**Soluble proteome of Saccharomyces cerevisiae after 30 min at 42 °C versus 25 °C**

Yeast growing at 25 °C was shifted to 42 °C for 30 minutes, and the soluble fraction of the lysate was compared with that of unstressed cells. At this temperature some proteins misfold and move into insoluble assemblies, so changes here combine altered synthesis with altered solubility.

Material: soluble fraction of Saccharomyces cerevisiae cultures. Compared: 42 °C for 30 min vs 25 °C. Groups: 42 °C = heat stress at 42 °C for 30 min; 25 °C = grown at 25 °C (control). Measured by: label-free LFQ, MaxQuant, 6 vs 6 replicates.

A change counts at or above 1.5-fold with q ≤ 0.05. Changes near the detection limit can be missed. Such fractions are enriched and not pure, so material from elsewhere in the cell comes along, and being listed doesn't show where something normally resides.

Of 2645 proteins compared, 75 were higher and 63 lower in “42 °C” than in “25 °C”.

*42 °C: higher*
Gene	Description	Fold change	Replicates agreeing
SSA4	Heat shock protein SSA4	320x	6/6
BAP2	Leu/Val/Ile amino-acid permease	37x	2/2
YGR250C	Uncharacterized RNA-binding protein YGR250C	24x	6/6
RTC3	Restriction of telomere capping protein 3	24x	6/6
SSA3	Heat shock protein SSA3	22x	6/6
DRS2	Phospholipid-transporting ATPase DRS2	21x	5/5
CEF1	Pre-mRNA-splicing factor CEF1	12x	3/3
RTS3	Protein phosphatase type 2A regulatory subunit RTS3	11x	5/5
YBR085C-A	Uncharacterized protein YBR085C-A	7.7x	6/6
YNR034W-A	Uncharacterized protein YNR034W-A	7.5x	6/6
SOL4	6-phosphogluconolactonase 4	6.9x	6/6
HSP78	Heat shock protein 78, mitochondrial	6.7x	6/6
RNA14	mRNA 3'-end-processing protein RNA14	6.5x	5/5
HSP104	Heat shock protein 104	6.2x	6/6
NMD2	Nonsense-mediated mRNA decay protein 2	6.1x	3/3
HSP82	ATP-dependent molecular chaperone HSP82	5.8x	6/6
CTT1	Catalase T	5.7x	6/6
HSP26	Heat shock protein 26	5.1x	6/6
TFS1	Carboxypeptidase Y inhibitor	4.8x	6/6
RGI1	Respiratory growth induced protein 1	4.8x	6/6
MSC1	Meiotic sister chromatid recombination protein 1	4.7x	6/6
TSL1	Trehalose synthase complex regulatory subunit TSL1	4.5x	6/6
ALD3	Aldehyde dehydrogenase [NAD(P)+] 2	4.2x	6/6
NNR2	ATP-dependent (S)-NAD(P)H-hydrate dehydratase	4.1x	6/6
FES1	Hsp70 nucleotide exchange factor FES1	3.7x	6/6
PGM2	Phosphoglucomutase 2	3.3x	6/6
CPR6	Peptidyl-prolyl cis-trans isomerase CPR6	3.2x	6/6
YRO2	Protein YRO2	3x	3/3
SIS1	Protein SIS1	2.7x	6/6
GLG1	Glycogenin-1	2.6x	6/6
YER079W	Uncharacterized protein YER079W	2.5x	6/6
HSP42	Heat shock protein 42	2.4x	6/6
RCN2	Regulator of calcineurin 2	2.4x	6/6
GCY1	Glycerol 2-dehydrogenase (NADP(+))	2.4x	6/6
HXK1	Hexokinase-1	2.4x	6/6
TMA17	Translation machinery-associated protein 17	2.3x	6/6
TPS1	Alpha,alpha-trehalose-phosphate synthase [UDP-forming] 56 kDa subunit	2.3x	6/6
HRK1	Serine/threonine-protein kinase HRK1	2.3x	6/6
PIN3	[PSI+] inducibility protein 3	2.3x	6/6
CIT2	Citrate synthase, peroxisomal	2.3x	6/6
HSP150	Cell wall mannoprotein HSP150	2.3x	6/6
SOL1	6-phosphogluconolactonase-like protein 1	2.2x	6/6
SEC8	Exocyst complex component SEC8	2.2x	6/6
GDB1	Glycogen debranching enzyme	2.2x	6/6
SSA1	Heat shock protein SSA1	2.2x	6/6
GRE3	NADPH-dependent aldose reductase GRE3	2.1x	6/6
PNC1	Nicotinamidase	2.1x	6/6
BUG1	Binder of USO1 and GRH1 protein 1	2.1x	6/6
SDS24	Protein SDS24	2.1x	6/6
ZPR1	Zinc finger chaperone ZPR1	2.1x	6/6
GPM2	Phosphoglycerate mutase 2	2x	6/6
VPH1	V-type proton ATPase subunit a, vacuolar isoform	2x	6/6
TPS2	Trehalose-phosphatase	1.9x	6/6
GPD1	Glycerol-3-phosphate dehydrogenase [NAD(+)] 1	1.8x	6/6
LAT1	Dihydrolipoyllysine-residue acetyltransferase component of pyruvate dehydrogenase complex, mitochondrial	1.8x	6/6
YSC84	Protein YSC84	1.8x	6/6
UGP1	UTP--glucose-1-phosphate uridylyltransferase	1.8x	6/6
STI1	Heat shock protein STI1	1.8x	6/6
YGP1	Protein YGP1	1.8x	6/6
KAR2	Endoplasmic reticulum chaperone BiP	1.7x	6/6
DDI1	DNA damage-inducible protein 1	1.7x	6/6
HSC82	ATP-dependent molecular chaperone HSC82	1.7x	6/6
ARC35	Actin-related protein 2/3 complex subunit 2	1.7x	6/6
HMO1	High mobility group protein 1	1.7x	6/6
SKI2	Antiviral helicase SKI2	1.7x	6/6
HCH1	Hsp90 co-chaperone HCH1	1.6x	6/6
YBR053C	Uncharacterized protein YBR053C	1.6x	6/6
HSP31	Glutathione-independent glyoxalase HSP31	1.6x	6/6
SEC7	ADP-ribosylation factor guanine nucleotide-exchange factor SEC7	1.6x	6/6
YLR257W	Uncharacterized protein YLR257W	1.6x	6/6
NTH1	Cytosolic neutral trehalase	1.6x	6/6
VIP1	Inositol hexakisphosphate and diphosphoinositol-pentakisphosphate kinase	1.6x	6/6
BDH1	(R,R)-butanediol dehydrogenase	1.5x	6/6
GSY2	Glycogen [starch] synthase isoform 2	1.5x	6/6
GLK1	Glucokinase-1	1.5x	6/6

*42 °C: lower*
Symbol	Protein	Fold change	Replicates agreeing
SFB2	SED5-binding protein 2	17x	3/3
RMT2	Protein arginine N-methyltransferase 2	16x	5/5
EPS1	ER-retained PMA1-suppressing protein 1	14x	4/4
PMU1	Probable phosphoglycerate mutase PMU1	7.6x	5/5
CCW12	Covalently-linked cell wall protein 12	7x	5/5
ETT1	Enhancer of translation termination 1	6.5x	6/6
HOT1	High-osmolarity-induced transcription protein 1	6.2x	3/3
DBP2	ATP-dependent RNA helicase DBP2	5.6x	6/6
GCN5	Histone acetyltransferase GCN5	5.5x	6/6
MKT1	Post-transcriptional regulator MKT1	5.1x	4/4
REX4	RNA exonuclease 4	4.9x	5/5
JJJ3	Diphthamide biosynthesis protein 4	4.9x	4/5
RRP8	25S rRNA (adenine(645)-N(1))-methyltransferase	4.8x	5/5
NOG1	Nucleolar GTP-binding protein 1	4.6x	6/6
MAP1	Methionine aminopeptidase 1	4.4x	6/6
YVH1	Tyrosine-protein phosphatase YVH1	4.4x	6/6
TSR4	20S rRNA accumulation protein 4	4.4x	6/6
NOP4	Nucleolar protein 4	4x	6/6
DUN1	DNA damage response protein kinase DUN1	3.6x	5/5
NOG2	Nucleolar GTP-binding protein 2	3.6x	5/5
YLR126C	Putative glutamine amidotransferase YLR126C	3.5x	5/5
NSA2	Ribosome biogenesis protein NSA2	3.5x	6/6
SCP1	Transgelin	3.4x	4/4
MLP2	Protein MLP2	3.3x	3/3
KTR1	Alpha-1,2 mannosyltransferase KTR1	3.2x	6/6
YGL039W	Putative uncharacterized oxidoreductase YGL039W	3.1x	6/6
ERG26	Sterol-4-alpha-carboxylate 3-dehydrogenase ERG26, decarboxylating	3.1x	4/4
EMW1	Essential for maintenance of the cell wall protein 1	2.8x	6/6
BUD23	18S rRNA (guanine(1575)-N(7))-methyltransferase	2.8x	3/3
OLA1	Obg-like ATPase 1	2.8x	6/6
MAK16	Protein MAK16	2.6x	6/6
YKL033W-A	Probable pseudouridine-5'-phosphatase YKL033W-A	2.6x	6/6
RPF1	Ribosome production factor 1	2.6x	6/6
NUG1	Nuclear GTP-binding protein NUG1	2.5x	6/6
GIS2	Zinc finger protein GIS2	2.5x	6/6
YPL245W	Uncharacterized protein YPL245W	2.5x	3/3
LSG1	Large subunit GTPase 1	2.4x	6/6
RIO2	Serine/threonine-protein kinase RIO2	2.3x	6/6
MRT4	Ribosome assembly factor MRT4	2.2x	6/6
PHA2	Probable prephenate dehydratase	2.2x	4/4
HSU1	Homocysteine/cysteine synthase	2.1x	6/6
BCP1	Protein BCP1	2.1x	6/6
YNL108C	Uncharacterized protein YNL108C	2.1x	5/6
YGK1	5'-deoxynucleotidase YGK1	2x	6/6
FAA4	Long-chain-fatty-acid--CoA ligase 4	2x	6/6
SFH5	Phosphatidylinositol transfer protein SFH5	1.9x	6/6
EXG1	Glucan 1,3-beta-glucosidase I/II	1.9x	6/6
RRP1	Ribosomal RNA-processing protein 1	1.8x	6/6
MRC1	Mediator of replication checkpoint protein 1	1.8x	6/6
BFR2	Protein BFR2	1.8x	6/6
RPL14A	Large ribosomal subunit protein eL14A	1.8x	6/6
MAE1	NAD-dependent malic enzyme, mitochondrial	1.8x	6/6
NFU1	NifU-like protein, mitochondrial	1.8x	6/6
STE23	A-factor-processing enzyme	1.7x	6/6
RPS4B/RPS4A	Small ribosomal subunit protein eS4B	1.7x	6/6
RPS10B/RPS10A	Small ribosomal subunit protein eS10B	1.7x	6/6
PUP2	Proteasome subunit alpha type-5	1.7x	6/6
RRB1	Ribosome assembly protein RRB1	1.6x	6/6
RVS161	Reduced viability upon starvation protein 161	1.6x	6/6
URA7	CTP synthase 1	1.6x	6/6
RPS16B/RPS16A	Small ribosomal subunit protein uS9B	1.6x	6/6
GSH1	Glutamate--cysteine ligase	1.5x	6/6
RPS26B/RPS26A	Small ribosomal subunit protein eS26B	1.5x	6/6

Increases are led by the heat-inducible Hsp70 SSA4, with SSA3, Hsp104, Hsp78, Hsp82, Hsp26 and FES1 also rising. Many decreases are nucleolar ribosome-biogenesis factors such as NOG1, NOG2, NOP4, NSA2 and RRP8. Such factors can become insoluble under heat stress, so their drop may reflect aggregation rather than degradation.